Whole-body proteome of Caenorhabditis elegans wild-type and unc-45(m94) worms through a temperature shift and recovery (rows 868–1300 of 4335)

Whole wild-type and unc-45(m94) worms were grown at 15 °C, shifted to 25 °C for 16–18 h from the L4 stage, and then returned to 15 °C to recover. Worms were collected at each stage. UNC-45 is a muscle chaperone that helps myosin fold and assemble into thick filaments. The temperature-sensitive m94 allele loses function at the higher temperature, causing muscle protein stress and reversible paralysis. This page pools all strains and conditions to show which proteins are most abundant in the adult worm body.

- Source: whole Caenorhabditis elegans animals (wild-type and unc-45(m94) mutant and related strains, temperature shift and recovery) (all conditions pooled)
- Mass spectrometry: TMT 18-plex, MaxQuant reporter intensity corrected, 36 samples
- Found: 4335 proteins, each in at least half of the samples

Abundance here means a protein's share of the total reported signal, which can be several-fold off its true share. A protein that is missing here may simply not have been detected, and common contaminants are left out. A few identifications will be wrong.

symbol,description,abundance (%)
lap-1,Leucine aminopeptidase 1,0.028
CELE_F10E7.5,Ribosome assembly factor mrt4,0.028
C29F5.1,START domain-containing protein,0.028
Y53F4B.39,Beta-lactamase-like protein 2 homolog,0.028
copz-1,Probable coatomer subunit zeta,0.028
mpst-1,Putative thiosulfate sulfurtransferase mpst-1,0.028
ttr-51,Transthyretin-like family protein,0.028
prdx-6,Thioredoxin domain-containing protein,0.028
CELE_ZK1320.9,Acetyl-CoA hydrolase,0.028
stl-1,Stomatin-like protein stl-1,0.028
ubc-13,Ubiquitin-conjugating enzyme E2 13,0.028
nud-1,Nuclear migration protein nudC,0.028
wdr-4,tRNA (guanine-N(7)-)-methyltransferase non-catalytic subunit,0.028
ndua-12,Probable NADH dehydrogenase [ubiquinone] 1 alpha subcomplex subunit 12,0.028
C30G12.2,"DeHydrogenases, Short chain",0.028
smo-1,Small ubiquitin-related modifier,0.028
sma-1,Spectrin beta chain,0.027
lbp-4,Fatty acid-binding protein homolog 4,0.027
lbp-2,Fatty acid-binding protein homolog 2,0.027
F26H9.5,Probable phosphoserine aminotransferase,0.027
gpb-1,Guanine nucleotide-binding protein subunit beta-1,0.027
pfd-5,Probable prefoldin subunit 5,0.027
fbxa-72,DUF38 domain-containing protein,0.027
lec-4,Galectin,0.027
idhg-1,Isocitrate dehydrogenase,0.027
ufm-1,Ubiquitin-fold modifier 1,0.027
bckd-1b,"2-oxoisovalerate dehydrogenase subunit beta, mitochondrial",0.027
tiar-1,Cytotoxic granule-associated RNA binding protein tiar-1,0.027
glrx-10,Glutaredoxin-1,0.027
ifp-1,Intermediate filament protein ifp-1,0.027
tba-4,Tubulin alpha chain,0.027
F07F6.4,Uncharacterized protein F07F6.4,0.027
gst-26,glutathione transferase,0.027
garr-1,Probable H/ACA ribonucleoprotein complex subunit 1-like protein,0.027
CELE_Y54E10A.6,B3/B4 tRNA-binding domain-containing protein,0.027
pcn-1,Proliferating cell nuclear antigen,0.027
rpb-5,"DNA-directed RNA polymerases I, II, and III subunit RPABC1",0.026
cth-2,Putative cystathionine gamma-lyase 2,0.026
ZK512.2,Probable ATP-dependent RNA helicase DDX55 homolog,0.026
pbs-7,Proteasome subunit beta,0.026
pfd-1,Probable prefoldin subunit 1,0.026
nkat-3,Kynurenine--oxoglutarate transaminase,0.026
ogdh-2,Probable 2-oxoadipate dehydrogenase complex component E1 homolog,0.026
let-711,CCR4-NOT transcription complex subunit let-711,0.026
Q9N5N9,Putative rRNA methyltransferase,0.026
eif-3.F,Eukaryotic translation initiation factor 3 subunit F,0.026
ama-1,DNA-directed RNA polymerase II subunit RPB1,0.026
C15H9.9,Protein sleepless,0.026
tbb-2,Tubulin beta-2 chain,0.026
noah-1,NOmpA Homolog (Drosophila nompA: no mechanoreceptor potential A),0.026
ifd-1,Intermediate filament protein ifd-1,0.026
spp-5,Saposin B-type domain-containing protein,0.026
agxt-1,Serine--pyruvate aminotransferase,0.026
ncs-2,Neuronal calcium sensor 2,0.026
atx-2,Ataxin-2 homolog,0.026
rpn-5,PCI domain-containing protein,0.025
CELE_T19D12.4,VWFA domain-containing protein,0.025
tth-1,Thymosin beta,0.025
gale-1,UDP-glucose 4-epimerase,0.025
snr-3,Probable small nuclear ribonucleoprotein Sm D1,0.025
psme-3,Proteasome activator complex subunit 3,0.025
CELE_F59B1.2,Secreted protein,0.025
d1054.10,DUF1525 domain-containing protein,0.025
let-805,Fibronectin type-III domain-containing protein,0.025
spp-10,Saposin B-type domain-containing protein,0.025
pgm-3,Phosphoacetylglucosamine mutase,0.025
hmg-12,High mobility group protein hmg-12,0.025
ebp-2,Calponin homology domain-containing protein,0.025
CELE_Y55F3BR.6,SHSP domain-containing protein,0.025
perm-4,PERMeable eggshell,0.025
CELE_T04A8.7,"1,4-alpha-glucan branching enzyme",0.025
CELE_ZK856.7,Secreted protein,0.025
rps-23,Small ribosomal subunit protein uS12,0.025
T28D9.1,Uncharacterized protein T28D9.1,0.025
rml-4,"dTDP-D-glucose 4,6-dehydratase",0.025
ntfc-1,Cytosolic purine 5'-nucleotidase,0.025
mlp-1,Cysteine-rich protein 1,0.025
gss-1,Glutathione synthetase,0.025
dnc-2,Probable dynactin subunit 2,0.025
Y47D3A.21,Density-regulated protein homolog,0.024
dao-3,"C-1-tetrahydrofolate synthase, cytoplasmic",0.024
aprt-1,Adenine phosphoribosyltransferase,0.024
emc-2,ER membrane protein complex subunit 2,0.024
C18A3.3,Probable rRNA-processing protein EBP2 homolog,0.024
ran-4,Probable nuclear transport factor 2,0.024
C01B10.3,Endonuclease/exonuclease/phosphatase family protein,0.024
CELE_F44E5.4,Heat shock protein 70,0.024
R53.4,"Putative ATP synthase subunit f, mitochondrial",0.024
smg-2,Regulator of nonsense transcripts 1,0.024
nex-3,Annexin,0.024
ule-3,Uterine Lumin Expressed/locailized,0.024
ttr-15,Transthyretin-like protein 15,0.024
C26B9.5,Serine protease K12H4.7,0.024
hsp-16.1,Heat shock protein Hsp-16.1/Hsp-16.11,0.024
ttll-12,Tubulin--tyrosine ligase-like protein 12,0.024
CELE_T05H10.1,Ubiquitin carboxyl-terminal hydrolase,0.023
dlg-1,Disks large homolog 1,0.023
fkb-4,Peptidyl-prolyl cis-trans isomerase,0.023
smz-1,PDZ domain-containing protein,0.023
cah-4,Alpha-carbonic anhydrase domain-containing protein,0.023
nep-22,Neprilysin,0.023
tmyb-1,TOM1-like protein 2,0.023
dhs-9,Dehydrogenase/reductase SDR family member 1,0.023
sel-9,Suppressor/enhancer of lin-12 protein 9,0.023
F54D5.7,"Probable glutaryl-CoA dehydrogenase, mitochondrial",0.023
CELE_Y71G12B.10,hydroxymethylglutaryl-CoA lyase,0.023
qdpr-1,Dihydropteridine reductase,0.023
gcsh-2,Glycine cleavage system H protein,0.023
ucr-2.3,Peptidase M16 N-terminal domain-containing protein,0.023
baf-1,Barrier-to-autointegration factor 1,0.023
CELE_Y16B4A.2,Carboxypeptidase,0.023
tba-7,Tubulin alpha chain,0.023
nfs-1,cysteine desulfurase,0.023
rml-3,"dTDP-4-dehydrorhamnose 3,5-epimerase",0.023
CELE_Y47G6A.15,DUF148 domain-containing protein,0.023
rmd-3,Regulator of microtubule dynamics protein 1,0.023
haao-1,"3-hydroxyanthranilate 3,4-dioxygenase",0.023
noah-2,PAN domain protein,0.023
alh-5,Aldehyde dehydrogenase,0.023
asp-14,Peptidase A1 domain-containing protein,0.023
vps-4,vesicle-fusing ATPase,0.023
ltah-1.2,Peptidase M1 leukotriene A4 hydrolase/aminopeptidase C-terminal domain-containing protein,0.023
alh-7,"Succinate-semialdehyde dehydrogenase, mitochondrial",0.023
nucb-1,NUCleoBindin homolog,0.023
ebp-1,Microtubule End Binding Protein,0.022
dtmk-1,Thymidylate kinase,0.022
rml-5,NAD(P)-binding domain-containing protein,0.022
dss-1,Probable 26S proteasome complex subunit dss-1,0.022
pat-4,Integrin-linked protein kinase homolog pat-4,0.022
daf-31,N-alpha-acetyltransferase daf-31,0.022
ddo-2,D-aspartate oxidase 2,0.022
gpc-2,G protein gamma domain-containing protein,0.022
pinn-1,Peptidyl-prolyl cis-trans isomerase,0.022
ddx-19,RNA helicase,0.022
nasp-2,Tetratricopeptide SHNi-TPR domain-containing protein,0.022
coq-5,"2-methoxy-6-polyprenyl-1,4-benzoquinol methylase, mitochondrial",0.022
golg-4,GRIP domain-containing protein,0.022
hsp-17,SHSP domain-containing protein,0.022
mcm-5,DNA replication licensing factor mcm-5,0.022
pqn-27,Prion-like-(Q/N-rich)-domain-bearing protein,0.022
snap-1,Alpha-soluble NSF attachment protein,0.022
msd-2,MSP domain-containing protein,0.022
gmps-1,Probable GMP synthase [glutamine-hydrolyzing],0.022
arf-1,ADP-ribosylation factor 1-like 2,0.022
grd-10,Ground-like domain-containing protein,0.022
dpf-3,Dipeptidyl Peptidase Four (IV) family,0.022
gmap-1,GM2 Activator Protein family member,0.022
twf-2,Twinfilin,0.022
CELE_H05C05.1,RRM domain-containing protein,0.022
npp-8,Nucleoporin_N domain-containing protein,0.022
unc-97,LIM domain-containing protein unc-97,0.022
pat-2,Integrin alpha pat-2,0.022
tnt-4,"Troponin T, skeletal muscle",0.022
CELE_Y39B6A.30,Protein-tyrosine-phosphatase,0.022
tag-151,Pre-rRNA-processing protein TSR1 homolog,0.022
CELE_T21H3.1,Fungal lipase-type domain-containing protein,0.022
CELE_T22C8.4,C2H2-type domain-containing protein,0.022
raga-1,GTP-binding protein,0.022
ttr-16,Transthyretin-like protein 16,0.022
CELE_M57.2,Geranylgeranyl transferase type-2 subunit alpha,0.022
tpan-1,Antitoxin,0.022
nmt-1,Probable glycylpeptide N-tetradecanoyltransferase,0.022
ZK550.6,Probable phytanoyl-CoA dioxygenase,0.021
mrpl-44,Large ribosomal subunit protein mL44,0.021
CELE_F53F1.3,NADP-dependent oxidoreductase domain-containing protein,0.021
atic-1,Bifunctional purine biosynthesis protein ATIC,0.021
tnc-2,"Troponin C, isoform 2",0.021
mrps-27,Ig-like domain-containing protein,0.021
lig-1,DNA ligase 1,0.021
mrpl-50,Large ribosomal subunit protein mL50,0.021
CELE_T27E9.2,Cytochrome b-c1 complex subunit 6,0.021
tbcb-1,Tubulin-specific chaperone B,0.021
CELE_F35D11.4,CYTH domain-containing protein,0.021
srrt-1,Serrate RNA effector molecule homolog,0.021
C39E9.8,DUF19 domain-containing protein,0.021
cope-1,Coatomer subunit epsilon,0.021
npp-10,Nuclear pore complex protein Nup98-Nup96,0.021
sax-7,Neuroglian,0.021
ttx-7,Inositol monophosphatase ttx-7,0.021
CELE_T13F3.6,T20D4.11-like domain-containing protein,0.021
ccar-1,SAP domain-containing ribonucleoprotein,0.021
bicd-1,Protein bicaudal D homolog,0.021
moma-1,MICOS complex subunit MIC27,0.021
ubc-9,SUMO-conjugating enzyme UBC9,0.021
csq-1,Calsequestrin,0.021
tcer-1,WW domain-containing protein,0.021
nduf-11,Complex I-B14.7,0.021
ret-1,Reticulon-like protein,0.021
kynu-1,Kynureninase,0.021
eif-1,SUI1 domain-containing protein,0.021
nkb-1,Sodium/potassium-transporting ATPase subunit beta-1,0.021
arx-3,Actin-related protein 2/3 complex subunit,0.021
lrp-1,Low-density lipoprotein receptor-related protein,0.021
spl-1,Sphingosine-1-phosphate lyase,0.021
nduf-7,"Probable NADH dehydrogenase [ubiquinone] iron-sulfur protein 7, mitochondrial",0.021
spt-16,FACT complex subunit spt-16,0.021
CELE_Y71H2AM.11,Peptidase M20 dimerisation domain-containing protein,0.02
nol-14,Nucleolar protein 14,0.02
amph-1,Amphiphysin,0.02
mvk-1,GHMP kinase C-terminal domain-containing protein,0.02
ran-2,Ran GTPase-activating protein 2,0.02
ostb-1,Dolichyl-diphosphooligosaccharide--protein glycosyltransferase 48 kDa subunit,0.02
CELE_Y25C1A.13,"Delta(3,5)-Delta(2,4)-dienoyl-CoA isomerase, mitochondrial",0.02
CELE_Y57G11B.5,DUF19 domain-containing protein,0.02
metl-13,Methyltransferase domain-containing protein,0.02
C35D10.6,NADP-dependent oxidoreductase domain-containing protein,0.02
CELE_R06C1.4,RRM domain-containing protein,0.02
rho-1,Ras-like GTP-binding protein rhoA,0.02
C39D10.8,DUF4440 domain-containing protein,0.02
hrde-1,Argonaute protein hrde-1,0.02
mcm-6,DNA replication licensing factor mcm-6,0.02
mcm-3,DNA helicase,0.02
K11H12.1,Putative bolA-like protein K11H12.1,0.02
iff-2,Eukaryotic translation initiation factor 5A-2,0.02
smc-3,Structural maintenance of chromosomes protein 3,0.02
CELE_F57H12.6,DUF148 domain-containing protein,0.02
cest-33,Esterase cest-33,0.02
prps-1,ribose-phosphate diphosphokinase,0.02
rsp-1,"Probable splicing factor, arginine/serine-rich 1",0.02
Y37D8A.2,Putative phospholipase B-like 1,0.02
zyg-9,Zygote defective protein 9,0.02
mlt-11,Papilin,0.02
hmg-11,HMG,0.02
CELE_Y69H2.3,Follistatin-like domain-containing protein,0.02
glh-4,ATP-dependent RNA helicase glh-4,0.02
T24H10.1,Putative transcription elongation factor S-II,0.02
maph-1.3,Microtubule-associated protein futsch,0.02
C29F7.2,CHK kinase-like domain-containing protein,0.02
lonp-1,"Lon protease homolog, mitochondrial",0.02
mrps-22,"Mitochondrial Ribosomal Protein, Small",0.02
tdo-2,"Tryptophan 2,3-dioxygenase",0.02
CELE_F39B2.3,15-oxoprostaglandin 13-reductase,0.02
sftb-1,Splicing factor 3B subunit 1 domain-containing protein,0.02
rrsr-1,Ribosome biogenesis regulatory protein homolog,0.019
ifc-1,Intermediate filament protein ifc-1,0.019
vps-32.1,Charged multivesicular body protein 4b,0.019
erp-44.2,Endoplasmic reticulum resident protein 44.2,0.019
mmaa-1,"Methylmalonic aciduria type A homolog, mitochondrial",0.019
sup-46,RRM domain-containing protein,0.019
prp-9,Matrin-type domain-containing protein,0.019
CELE_Y105C5B.5,DUF4440 domain-containing protein,0.019
rde-12,DEAD-box ATP-dependent RNA helicase rde-12,0.019
phy-2,Prolyl 4-hydroxylase subunit alpha-2,0.019
nlp-24,Neuropeptide-Like Protein,0.019
Y54E10A.10,Ribosome production factor 2 homolog,0.019
CELE_D1086.3,T20D4.11-like domain-containing protein,0.019
acs-14,4-coumarate--CoA ligase,0.019
C14F11.4,AIP3 domain-containing protein,0.019
Q9TYY8,Ubiquitin carboxyl-terminal hydrolase,0.019
ttr-18,Transthyretin-like family protein,0.019
hcf-1,Host cell factor homolog hcf-1,0.019
txl-1,Thioredoxin-like protein,0.019
ndus-8,"Probable NADH dehydrogenase [ubiquinone] iron-sulfur protein 8, mitochondrial",0.019
CELE_F45H10.2,Cytochrome b-c1 complex subunit 8,0.019
rpn-12,26S proteasome non-ATPase regulatory subunit 8,0.019
tba-1,Tubulin alpha chain,0.019
nspg-9,DUF19 domain-containing protein,0.019
his-3,Histone H2A,0.019
ppm-1.G,Protein phosphatase ppm-1.G,0.019
C14H10.3,Pyridoxal-dependent decarboxylase domain-containing protein 1,0.019
ril-1,RNAi-Induced Longevity,0.019
sar-1,Small COPII coat GTPase SAR1,0.019
CELE_Y32F6A.5,Retinoid-inducible serine carboxypeptidase,0.019
CELE_F21C10.7,Ig-like domain-containing protein,0.019
rplp-2.2,Large ribosomal subunit protein P2,0.019
CELE_K07C5.2,NADP-dependent oxidoreductase domain-containing protein,0.019
B0511.6,ATP-dependent RNA helicase,0.019
npp-20,Protein SEC13 homolog,0.019
gsp-1,Serine/threonine-protein phosphatase PP1-alpha,0.019
acs-19,Acetyl-coenzyme A synthetase,0.019
mrpl-2,Large ribosomal subunit protein uL2 C-terminal domain-containing protein,0.019
ima-2,Importin subunit alpha-2,0.019
gsk-3,Glycogen synthase kinase-3,0.019
ubql-1,Ubiquilin,0.019
rpa-1,Probable replication factor A 73 kDa subunit,0.019
pgl-3,Guanyl-specific ribonuclease pgl-3,0.018
cpr-1,Gut-specific cysteine proteinase,0.018
tag-335,Mannose-1-phosphate guanylyltransferase catalytic subunit beta,0.018
elc-1,Elongin-C,0.018
pno-1,RNA-binding protein pno-1,0.018
istr-1,IST1 homolog,0.018
R05D3.6,"Putative ATP synthase subunit epsilon, mitochondrial",0.018
CELE_F48E8.3,fumarate reductase (NADH),0.018
acs-4,long-chain-fatty-acid--CoA ligase,0.018
T27F2.1,Uncharacterized protein T27F2.1,0.018
pfd-3,Probable prefoldin subunit 3,0.018
CELE_Y18D10A.11,Dynein regulatory complex subunit 4,0.018
gld-1,Female germline-specific tumor suppressor gld-1,0.018
gldi-1,NLE domain-containing protein,0.018
arf-5,ADP-ribosylation factor,0.018
nubp-1,Cytosolic Fe-S cluster assembly factor NUBP1 homolog,0.018
cap-2,F-actin-capping protein subunit beta,0.018
itsn-1,Intersectin-1,0.018
skpo-3,peroxidase,0.018
F42A8.1,Uncharacterized protein F42A8.1,0.018
mppa-1,Mitochondrial-processing peptidase subunit alpha,0.018
CELE_F39H2.3,Aminomethyltransferase folate-binding domain-containing protein,0.018
F49C12.11,Translation machinery-associated protein 7 homolog,0.018
znf-622,C2H2-type domain-containing protein,0.018
cbs-1,Cystathionine beta-synthase cbs-1,0.018
mrpl-37,Large ribosomal subunit protein mL37,0.018
lcmt-1,Leucine carboxyl methyltransferase 1,0.018
W03F9.1,Zinc finger protein ZPR1 homolog,0.018
CELE_F35G12.12,26S proteasome non-ATPase regulatory subunit 5,0.018
vpr-1,Major sperm protein,0.018
erp-44.1,Thioredoxin domain-containing protein,0.018
rpn-10,26S proteasome non-ATPase regulatory subunit 4,0.018
hrg-7,Aspartic protease 10,0.018
mlc-4,Myosin regulatory light chain,0.018
CELE_F40A3.6,Uncharacterized protein,0.018
pyk-2,Pyruvate kinase,0.018
lbp-5,Fatty acid-binding protein homolog 5,0.018
ttr-45,Transthyretin-like family protein,0.018
lec-6,Galectin,0.018
nid-1,Nidogen,0.017
CELE_Y42H9AR.1,PDZ GRASP-type domain-containing protein,0.017
CELE_K02F3.9,DUF148 domain-containing protein,0.017
cash-1,Striatin N-terminal domain-containing protein,0.017
CELE_E02D9.1,K Homology domain-containing protein,0.017
hipr-1,Huntington interacting protein related 1,0.017
daf-41,Co-chaperone protein daf-41,0.017
teg-4,Splicing factor 3B subunit 3,0.017
set-18,Histone-lysine N-methyltransferase set-18,0.017
alg-1,Protein argonaute,0.017
mlc-5,Myosin-2 essential light chain,0.017
pat-6,Paralyzed arrest at two-fold protein 6,0.017
srdh-1,L-serine deaminase,0.017
mrps-26,Small ribosomal subunit protein mS26,0.017
hsp-43,SHSP domain-containing protein,0.017
ZK673.2,Probable adenylate kinase isoenzyme ZK673.2,0.017
CELE_F56D3.1,Apple domain-containing protein,0.017
snr-4,Probable small nuclear ribonucleoprotein Sm D2,0.017
Y57G11C.3,Putative 6-phosphogluconolactonase,0.017
ubh-1,Ubiquitin carboxyl-terminal hydrolase,0.017
CELE_F22B8.7,MOSC domain-containing protein,0.017
CELE_ZK1321.4,PDZ domain-containing protein,0.017
guk-1,guanylate kinase,0.017
mog-2,Probable U2 small nuclear ribonucleoprotein A',0.017
famh-136,FAM161 homolog famh-136,0.017
sptl-1,Serine palmitoyltransferase 1,0.017
CELE_E04F6.9,Periplasmic protein,0.017
dnj-21,Mitochondrial import inner membrane translocase subunit TIM14,0.017
dig-1,Mesocentin,0.017
dur-1,Dauer Up-Regulated,0.017
cpr-5,Cathepsin B-like cysteine proteinase 5,0.017
cox-5b,COX5B-domain-containing protein,0.017
ain-1,ALG-1 INteracting protein,0.017
C49F8.3,Domain of unknown function DB domain-containing protein,0.017
CELE_R09H10.5,EGF-like domain-containing protein,0.017
npl-4.1/npl-4.2,Nuclear protein localization protein 4 homolog 1,0.016
hsr-9,Protein hsr-9,0.016
imb-1,Importin N-terminal domain-containing protein,0.016
ife-1,Eukaryotic translation initiation factor 4E-1,0.016
hap-1,Inosine triphosphate pyrophosphatase,0.016
ivns-1,BTB domain-containing protein,0.016
CELE_Y38E10A.22,Armadillo-type protein,0.016
spd-5,Spindle-defective protein 5,0.016
CELE_Y73E7A.1,Coiled-coil domain-containing protein,0.016
ltah-1.1,Aminopeptidase ltah-1.1,0.016
kin-10,Casein kinase II subunit beta,0.016
unc-95,LIM domain-containing protein unc-95,0.016
CELE_Y41C4A.32,Beta'-coat protein,0.016
dnc-3,DyNactin Complex component,0.016
unc-108,Ras-related protein Rab-2,0.016
him-1,Structural maintenance of chromosomes protein 1,0.016
coq-6,"Ubiquinone biosynthesis monooxygenase COQ6, mitochondrial",0.016
uaf-2,Splicing factor U2AF 35 kDa subunit,0.016
CELE_W04C9.2,MICOS complex subunit MIC13,0.016
htz-1,Histone H2A.V,0.016
ttr-24,TransThyretin-Related family domain,0.016
mce-1,"Methylmalonyl-CoA epimerase, mitochondrial",0.016
dhs-13,"DeHydrogenases, Short chain",0.016
dhs-21,L-xylulose reductase,0.016
CELE_F55H12.4,DB domain-containing protein,0.016
rpa-2,Replication protein A C-terminal domain-containing protein,0.016
try-14,Peptidase S1 domain-containing protein,0.016
sup-26,RRM domain-containing protein,0.016
C51E3.9,Methyltransf_11 domain-containing protein,0.016
gpx-1,Glutathione peroxidase 1,0.016
cra-1,N-terminal acetyltransferase B complex subunit NAA25 homolog,0.016
pdcd-2,MYND-type domain-containing protein,0.016
glrx-3,Glutaredoxin 3,0.016
mcm-7,DNA helicase,0.016
acly-2,ATP-citrate synthase,0.016
ZC412.3,Uncharacterized protein ZC412.3,0.016
B0024.11,Putative pseudouridine synthase B0024.11,0.016
T13F2.2,Putative RNA polymerase II transcriptional coactivator,0.016
T03F6.3,Glucosamine-6-phosphate deaminase,0.016
CELE_R119.3,"DeHydrogenases, Short chain",0.016
tni-1,Troponin I 1,0.016
comt-3,Catechol O-methyltransferase domain-containing protein 1,0.016
mrps-18b,"28S ribosomal protein S18-2, mitochondrial",0.016
tost-1,Protein tost-1,0.015
lbp-7,Fatty acid-binding protein homolog 7,0.015
spat-2,Protein lilliputian,0.015
lbp-3,Fatty acid-binding protein homolog 3,0.015
uba-5,Ubiquitin-like modifier-activating enzyme 5,0.015
gcsh-1,Glycine cleavage system H protein,0.015
ddx-15,Pre-mRNA-splicing factor ATP-dependent RNA helicase ddx-15,0.015
rae-1,mRNA export factor rae-1,0.015
cpna-2,Copine family protein 2,0.015
drp-1,Dynamin-1-like protein drp-1,0.015
upp-1,Uridine and thymidine phosphorylase,0.015
lon-8,Protein lon-8,0.015
got-2.1,Aspartate aminotransferase,0.015
lin-40,DIOX_N domain-containing protein,0.015
CELE_F55B11.3,DUF19 domain-containing protein,0.015
C45G9.5,Uncharacterized protein C45G9.5,0.015
prg-1,Piwi-like protein,0.015
C11D2.7,PUA domain-containing protein,0.015
T16G12.1,Putative aminopeptidase-2,0.015
CELE_R13H4.2,Uncharacterized protein,0.015
CELE_Y69E1A.5,Phosphatidylethanolamine-binding protein,0.015
goa-1,Guanine nucleotide-binding protein G(o) subunit alpha,0.015
rab-7,Ras-related protein Rab-7a,0.015
CELE_T24G10.2,DM2 domain-containing protein,0.015
arx-2,Actin-related protein 2,0.015
CELE_Y53C12B.1,U3 small nucleolar RNA-associated protein 13 C-terminal domain-containing protein,0.015
let-630,Small ribosomal subunit protein mS39,0.015
CELE_F40G9.17,26S proteasome non-ATPase regulatory subunit 10,0.015
glrx-21,Glutaredoxin domain-containing protein,0.015
ndub-3,NADH dehydrogenase [ubiquinone] 1 beta subcomplex subunit 3,0.015
hmg-5,HMG box-containing protein 5,0.015
sec-61,,0.015
CELE_T25B9.1,Aminotransferase class I/classII large domain-containing protein,0.015
CELE_T28A11.2,T20D4.11-like domain-containing protein,0.015
ttr-6,Transthyretin-like family protein,0.015
CELE_Y75B8A.7,U3 small nucleolar ribonucleoprotein protein MPP10,0.015
rbd-1,RRM domain-containing protein,0.015
C39B5.5,Cystatin domain-containing protein,0.014
asp-12,Peptidase A1 domain-containing protein,0.014
ndub-7,NADH dehydrogenase [ubiquinone] 1 beta subcomplex subunit 7,0.014
clp-7,Calpain catalytic domain-containing protein,0.014